== Homo sapiens DNM1, Dynamin-1 (entries 1 to 262 of 525) ==

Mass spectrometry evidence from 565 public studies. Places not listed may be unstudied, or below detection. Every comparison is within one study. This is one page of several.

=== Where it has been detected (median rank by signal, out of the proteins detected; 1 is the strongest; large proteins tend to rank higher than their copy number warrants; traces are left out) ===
- temporal cortex [#48 of 4800 (2 studies, 44 to 51)]
- hippocampal graft (Homo sapiens with Mus musculus) [#65 of 7600 (1 study)]
- prefrontal cortex [#39 of 1600 (3 studies, 32 to 620)]
- middle temporal gyrus [#57 of 3200 (1 study)]
- sensorimotor cortex [#66 of 3200 (1 study)]
- cerebral cortex [#80 of 4600 (6 studies, 46 to 280)]
- temporal lobe [#79 of 3800 (1 study)]
- meninges [#73 of 2400 (1 study)]
- hippocampus [#100 of 4100 (4 studies, 46 to 1900)]
- dentate gyrus [#110 of 4900 (1 study)]
- substantia nigra [#110 of 3200 (4 studies, 72 to 220)]
- occipital cortex [#120 of 3800 (1 study)]
- dorsolateral prefrontal cortex [#100 of 2800 (1 study)]
- parietal cortex [#120 of 3700 (1 study)]
- brain [#130 of 3800 (7 studies, 74 to 400)]
- frontal cortex [#120 of 3500 (6 studies, 28 to 240)]
- cerebellum [#150 of 3700 (5 studies, 50 to 280)]
- white matter [#120 of 2000 (6 studies, 28 to 230)]
- brain parenchyma [#67 of 570 (1 study)]
- A549-hACE2 cells [#240 of 6700 (1 study)]
- A549-hACE2 cells (Homo sapiens with Severe acute respiratory syndrome coronavirus 2) [#250 of 6700 (1 study)]
- Purkinje cells [#190 of 3400 (1 study)]
- amygdala [#150 of 1700 (1 study)]
- motor cortex [#200 of 3000 (1 study)]
- glioblastoma tumor [#210 of 3100 (1 study)]
- retina [#280 of 4100 (2 studies, 270 to 290)]
- olfactory bulb [#250 of 3000 (2 studies, 95 to 400)]
- spinal cord [#140 of 820 (1 study)]
- A549 cells (Homo sapiens with Human adenovirus C serotype 5) [#420 of 5600 (1 study)]
- brain capillary [#110 of 390 (1 study)]
- subplate [#170 of 830 (1 study)]
- brainstem [#380 of 4000 (1 study)]
- induced neurons [#470 of 5900 (5 studies, 270 to 1700)]
- cerebellar cortex [#210 of 1100 (2 studies, 140 to 280)]
- A-498 cells [#470 of 5300 (2 studies, 100 to 830)]
- cortical organoids [#510 of 4900 (4 studies, 260 to 1500)]
- synovial membrane [#640 of 7000 (1 study)]
- cerebellar white matter [#230 of 890 (1 study)]
- iPSC-derived neurons [#650 of 6900 (5 studies, 210 to 1400)]
- aortic smooth muscle cells [#570 of 5300 (1 study)]
- high-grade glioma [#470 of 3500 (2 studies, 410 to 530)]
- A549 cells (Homo sapiens with Influenza B virus) [#600 of 5300 (1 study)]
- Merkel cell carcinoma xenograft tumor (Homo sapiens with Mus musculus) [#860 of 11000 (1 study)]
- iPSC-derived dopaminergic neurons [#790 of 8800 (1 study)]
- striatum [#250 of 840 (1 study)]
- colon [#600 of 4400 (3 studies, 120 to 4500)]
- HFE145 cells [#450 of 2400 (1 study)]
- medulla oblongata [#500 of 2900 (1 study)]
- SEM cells [#850 of 8100 (1 study)]
- A549 cells (Homo sapiens with Influenza A virus) [#840 of 7100 (4 studies, 790 to 1300)]
- NCI-H660 cells [#1000 of 9500 (1 study)]
- trigeminal ganglion [#530 of 2300 (1 study)]
- cortical neurons [#520 of 2200 (1 study)]
- pheochromocytoma cells [#690 of 3600 (1 study)]
- cerebral arteries [#240 of 430 (1 study)]
- platelets [#680 of 3300 (6 studies, 340 to 870)]
- blood [#700 of 3400 (1 study)]
- midbrain organoids [#790 of 4400 (2 studies, 740 to 850)]
- A549 cells [#950 of 6300 (24 studies, middle half 770 to 1300)]
- KCNR cells [#1100 of 8700 (1 study)]
- cerebral organoids [#1000 of 7200 (4 studies, 860 to 2900)]
- THP-1 macrophages (Homo sapiens with Vaccinia virus) [#1100 of 7200 (1 study)]
- glioblastoma [#600 of 2300 (5 studies, 310 to 3900)]
- mesangial cells [#1100 of 6800 (1 study)]
- dorsal subventricular zone [#360 of 770 (1 study)]
- iPSC-derived neuronal cells [#1100 of 7600 (1 study)]
- PeTa cells [#830 of 3700 (1 study)]
- CHP-212 cells [#610 of 1900 (1 study)]
- medulloblastoma tumor [#1300 of 8300 (1 study)]
- WaGa cells (Homo sapiens with Merkel cell polyomavirus) [#920 of 4200 (1 study)]
- articular chondrocytes [#1200 of 7200 (1 study)]
- blood platelets [#740 of 2600 (4 studies, 230 to 770)]
- iPSC-derived neural cells [#1300 of 8300 (1 study)]
- SH-SY5Y cells [#1300 of 7500 (13 studies, middle half 860 to 1900)]
- A549 cells (Homo sapiens with Severe acute respiratory syndrome coronavirus 2) [#970 of 4100 (4 studies, 790 to 1200)]
- MAST109 cells [#1500 of 8700 (1 study)]
- A549-ACE2 cells [#1200 of 5700 (3 studies, 520 to 3100)]
- TT cells [#1400 of 8100 (1 study)]
- MKL-1 cells (Homo sapiens with Merkel cell polyomavirus) [#1000 of 3900 (1 study)]
- glioma stem cells [#1600 of 8500 (2 studies, 1400 to 1800)]
- AsPC-1 cells [#1200 of 5300 (2 studies, 1100 to 1400)]
- HCCLM3 cells [#1300 of 5800 (1 study)]
- A549-ACE2 cells (Homo sapiens with Severe acute respiratory syndrome-related coronavirus) [#1300 of 5700 (1 study)]
- 786-O cells [#700 of 1600 (1 study)]
- A549-ACE2 cells (Homo sapiens with Severe acute respiratory syndrome coronavirus 2) [#1300 of 5700 (3 studies, 490 to 2900)]
- SK-N-SH cells (Homo sapiens with Japanese encephalitis virus) [#1000 of 3200 (1 study)]
- NALM-6 cells [#1600 of 8100 (1 study)]
- entorhinal cortex [#1200 of 4800 (1 study)]
- cholangiocytes [#1600 of 7500 (1 study)]
- ERα-CALUX cells [#1200 of 4700 (1 study)]
- prostate cancer organoids [#1500 of 7100 (1 study)]
- SK-N-SH cells (Homo sapiens with West Nile virus) [#1000 of 3200 (1 study)]
- pancreatic islets [#1300 of 5200 (2 studies)]
- KM12C cells [#1500 of 6800 (1 study)]
- MFM223 and MDA-MB-231 cells [#1600 of 6900 (1 study)]
- BE(2)-C cells [#1600 of 7400 (1 study)]
- SK-N-SH cells [#1100 of 3300 (1 study)]
- HFFF-TERT fibroblasts (Homo sapiens with human cytomegalovirus) [#1500 of 5800 (1 study)]
- COR-L24 cells [#1800 of 8500 (1 study)]
- giant cell tumor of bone cells [#1600 of 7000 (1 study)]
- U-87 MG cells [#1400 of 5200 (4 studies, 600 to 3200)]
- pancreatic neuroendocrine neoplasm [#1700 of 7000 (1 study)]
- 1BR3-hTERT cells [#1700 of 7400 (1 study)]
- cartilage chondrocytes [#1100 of 3100 (1 study)]
- Mast97 cells [#1900 of 8700 (1 study)]
- placenta [#1000 of 2500 (1 study)]
- Caki-1 cells [#960 of 2200 (1 study)]
- pancreatic β-like cell spheroids [#1000 of 2400 (1 study)]
- CA1 region of hippocampus [#1500 of 5300 (1 study)]
- endometrium [#1300 of 4000 (1 study)]
- pluripotent stem cell-derived neurons [#1300 of 4100 (1 study)]
- iPSC-derived cortical neurons [#1600 of 5500 (2 studies, 71 to 3000)]
- H4 cells [#1500 of 5100 (1 study)]
- U2OS cells [#1700 of 6400 (15 studies, middle half 1400 to 2500)]
- HK-2 cells (Homo sapiens with Severe acute respiratory syndrome coronavirus 2) [#1400 of 4300 (1 study)]
- low-grade serous ovarian cancer cells [#1300 of 3400 (1 study)]
- NB1 cells [#2000 of 8300 (2 studies, 910 to 3100)]
- spleen [#1300 of 3200 (1 study)]
- iPSC-derived midbrain dopaminergic neurons [#1900 of 6800 (2 studies, 1100 to 2600)]
- H1792 cells [#1200 of 2900 (1 study)]
- BJ fibroblasts [#1100 of 2500 (1 study)]
- UMRC-2 cells [#1100 of 2400 (1 study)]
- vertebra [#1700 of 5700 (1 study)]
- synovial fibroblasts [#1800 of 6000 (1 study)]
- renal proximal tubular epithelial cells [#2100 of 7500 (1 study)]
- PNT1A cells [#1700 of 5300 (1 study)]
- medulloblastoma [#2100 of 7700 (2 studies, 1300 to 3000)]
- breast [#2100 of 7300 (1 study)]
- LGG275 astrocytoma cells [#1800 of 5300 (1 study)]
- Hs 578T cells [#1800 of 5500 (1 study)]
- peripheral blood mononuclear cells [#2000 of 6500 (2 studies, 1600 to 2400)]
- prostate [#1200 of 2500 (1 study)]
- kidney organoids [#1500 of 3800 (2 studies, 830 to 2200)]
- perirhinal cortex [#1700 of 4900 (1 study)]
- colorectal tumor [#2500 of 10000 (1 study)]
- DAOY cells [#2000 of 5900 (2 studies, 1000 to 2900)]
- SK-N-BE(2) cells (Homo sapiens with Human alphaherpesvirus 3) [#1900 of 5600 (1 study)]
- renal proximal tubular epithelial cells (Homo sapiens with BK polyomavirus) [#2200 of 7500 (1 study)]
- craniopharyngioma [#1600 of 3600 (1 study)]
- SK-N-SH cells (Homo sapiens with Severe acute respiratory syndrome coronavirus 2) [#1800 of 4600 (1 study)]
- iPSC-derived macrophages [#2200 of 7200 (2 studies, 1400 to 3100)]
- PSN1 cells [#2500 of 8900 (1 study)]
- interventricular septum [#2000 of 5400 (1 study)]
- HT-29 cells [#2300 of 6800 (5 studies, 1800 to 3400)]
- BLM cells [#2400 of 7700 (1 study)]
- SK-N-BE(2) cells [#2200 of 6600 (2 studies, 1700 to 2700)]
- urinary bladder [#1900 of 4600 (1 study)]
- vertebra bone marrow [#2100 of 5400 (1 study)]
- A375 cells [#2200 of 6200 (10 studies, middle half 2200 to 2600)]
- bone marrow mesenchymal stem cells [#2400 of 7100 (1 study)]
- OCI cells [#1600 of 2900 (1 study)]
- skull [#2100 of 5100 (1 study)]
- pelvis bone marrow [#2200 of 5500 (1 study)]
- pancreatic tumor [#2700 of 8200 (2 studies, 2400 to 3000)]
- HEK293 Flp-In cells [#2700 of 8400 (1 study)]
- iPSC-derived astrocytes (Homo sapiens with JC polyomavirus) [#2600 of 7600 (1 study)]
- osteosarcoma cells [#2500 of 7100 (1 study)]
- fibroblasts (Homo sapiens with Murine respirovirus) [#2600 of 7300 (1 study)]
- bile duct [#2000 of 4600 (1 study)]
- Huh1 cells [#2300 of 5900 (2 studies, 830 to 3800)]
- dermal fibroblasts [#2300 of 5800 (7 studies, 1700 to 3500)]
- Ishikawa cells [#1900 of 3900 (1 study)]
- brain organoids (Homo sapiens with Oropouche virus) [#2200 of 5200 (1 study)]
- paraganglioma [#1800 of 3500 (1 study)]
- PC-3 cells [#2500 of 7000 (4 studies, 1800 to 4000)]
- skin [#1800 of 3600 (6 studies, 1200 to 2800)]
- OECM-1 cells [#2500 of 6700 (1 study)]
- fibroblasts [#2600 of 7000 (4 studies, 1400 to 4500)]
- KYSE-270 cells [#2800 of 8300 (1 study)]
- KM12SM cells [#2500 of 6700 (1 study)]
- cultured adipocytes [#2400 of 6000 (1 study)]
- HFFF2 cells [#2600 of 6700 (1 study)]
- meningioma [#1500 of 2100 (1 study)]
- iPSC-derived astrocytes [#2600 of 6800 (4 studies, 1400 to 3700)]
- differentiated neurons [#1800 of 3200 (1 study)]
- THP-1 cells [#2400 of 5900 (9 studies, middle half 1400 to 2900)]
- HFFF-TERT fibroblasts [#2700 of 6900 (2 studies, 2500 to 2800)]
- ACH-3P cells [#1600 of 2600 (1 study)]
- skull bone marrow [#2100 of 4300 (1 study)]
- intrahepatic cholangiocarcinoma cell lines [#1700 of 2700 (1 study)]
- DKFZ-BT66 cells [#2500 of 5700 (1 study)]
- HPAF-II cells [#2300 of 4900 (1 study)]
- heart [#2200 of 4300 (2 studies, 2100 to 2300)]
- HMC3 cells [#3000 of 8200 (1 study)]
- diffuse intrinsic pontine glioma cells [#1700 of 2600 (1 study)]
- coronary artery endothelial cells [#2300 of 4800 (2 studies, 1700 to 3000)]
- HFFF-TERT fibroblasts (Homo sapiens with Vaccinia virus) [#2800 of 6900 (2 studies, 2700 to 2900)]
- mesenchymal stem cells [#2800 of 6900 (2 studies, 1300 to 4300)]
- fibroblasts (Homo sapiens with human cytomegalovirus) [#2800 of 6600 (1 study)]
- AML cells [#2600 of 5700 (1 study)]
- MCF7-TR cells [#1900 of 3100 (1 study)]
- BJ-5ta cells [#2800 of 6400 (1 study)]
- MCF7 cells [#2700 of 5900 (14 studies, middle half 1000 to 3700)]
- exocrine pancreas [#2900 of 6700 (1 study)]
- mammary epithelial and breast cancer cell lines [#2300 of 4300 (1 study)]
- SW480 cells [#3200 of 7900 (5 studies, 1200 to 4000)]
- A375R cells [#2700 of 5600 (1 study)]
- SiHa cells (Homo sapiens with Human papillomavirus type 16) [#2200 of 3900 (1 study)]
- ARPE-19 cells [#2900 of 6600 (2 studies, 2200 to 3600)]
- foreskin fibroblasts [#2200 of 3900 (2 studies, 1800 to 2700)]
- intestinal organoid monolayers (Homo sapiens with microbial community) [#2800 of 6300 (1 study)]
- prostate cancer cells [#3300 of 8400 (2 studies, 1200 to 5400)]
- adrenal gland [#2900 of 6300 (3 studies, 1200 to 3800)]
- Ewing sarcoma xenograft tumors (Homo sapiens with Mus musculus) [#2700 of 5600 (1 study)]
- fibroblasts (Homo sapiens with Human betaherpesvirus 5) [#3000 of 6900 (1 study)]
- intestinal epithelial cell monolayers [#2700 of 5500 (1 study)]
- DU145 cells [#2900 of 6200 (2 studies, 2700 to 3100)]
- THP-1 cells (Homo sapiens with Semliki Forest virus) [#2600 of 4900 (1 study)]
- neuroepithelial stem cells [#2100 of 3200 (1 study)]
- Tig120 fibroblasts [#2200 of 3500 (1 study)]
- SW620 cells [#3000 of 6800 (3 studies, 1400 to 3300)]
- breast tumor [#2600 of 4900 (3 studies, 2100 to 3700)]
- MUTZ-3 cells [#2400 of 4200 (1 study)]
- mitral valve [#2000 of 3000 (1 study)]
- cancer cell lines [#3100 of 6900 (2 studies, 1800 to 4400)]
- OV81.2 cells [#3200 of 7200 (1 study)]
- muscle-tendon tissue [#2100 of 3000 (1 study)]
- patient-derived glioblastoma cells [#2400 of 4100 (1 study)]
- NCI-H1650 cells [#2200 of 3300 (1 study)]
- anterior lens capsule [#2800 of 5500 (1 study)]
- A2780 cells [#2600 of 4800 (2 studies, 770 to 4500)]
- HFF-1 cells [#3200 of 7200 (2 studies, 2900 to 3500)]
- HEL cells [#2800 of 5500 (1 study)]
- MD55A3 cells [#3400 of 7700 (1 study)]
- pelvis [#2800 of 5400 (1 study)]
- glioblastoma stem cells [#2200 of 3400 (1 study)]
- SK-MEL-147 cells [#3400 of 8000 (1 study)]
- lentoid bodies [#3600 of 8700 (1 study)]
- TIG-3 cells [#3200 of 6700 (1 study)]
- HMy2.C1R cells [#3400 of 7700 (1 study)]
- pancreatic cancer cells [#3300 of 7000 (2 studies, 2300 to 4200)]
- Flp-In 293 cells [#3400 of 7700 (1 study)]
- skin fibroblasts [#2500 of 4300 (6 studies, 1300 to 3800)]
- LX-2 cells [#3300 of 7300 (2 studies, 2200 to 4400)]
- QH cells [#2300 of 3500 (1 study)]
- teratoma [#2300 of 3400 (1 study)]
- EBC-1 cells [#3300 of 7100 (1 study)]
- Flp-In T-REx 293 cells [#3600 of 8300 (1 study)]
- Kasumi-1 cells [#2500 of 4200 (1 study)]
- LUHMES cells [#2700 of 4700 (2 studies, 1900 to 3500)]
- neuroblastoma cells [#2400 of 3800 (1 study)]
- thoracic aorta [#3300 of 6800 (1 study)]
- AC16 cells [#3200 of 6500 (2 studies, 2100 to 4300)]
- LP-1 cells [#3600 of 8100 (1 study)]
- MDA-MB-231 cells [#3200 of 6500 (10 studies, middle half 2600 to 4000)]
- T cells [#2600 of 4400 (1 study)]
- neurons [#3000 of 5800 (1 study)]
- OE33 cells [#2400 of 3700 (1 study)]
- OVCAR-8 cells [#3200 of 6300 (2 studies, 2900 to 3500)]
- temporal artery [#2600 of 4200 (1 study)]
- MV4-11 cells [#3700 of 8100 (2 studies, 1300 to 6100)]
- K562 cells [#3500 of 7100 (7 studies, 1400 to 3800)]
- D283 Med cells [#4000 of 9600 (1 study)]
- GSC456 glioblastoma stem cells [#3500 of 7000 (1 study)]
- stem cell-derived cerebral organoids [#3100 of 5600 (1 study)]
- A1847 cells [#2800 of 4400 (1 study)]
- cervical squamous cell carcinoma cells [#3300 of 6300 (1 study)]
- KBM-7 cells [#3600 of 7500 (1 study)]
- embryonic stem cells [#4000 of 9000 (1 study)]
- HAP1 cells [#3500 of 7100 (4 studies, 1700 to 5600)]
- HEK293 cells [#3500 of 7100 (25 studies, middle half 2800 to 3800)]
- HEK293T cells [#3500 of 7100 (15 studies, middle half 2800 to 4100)]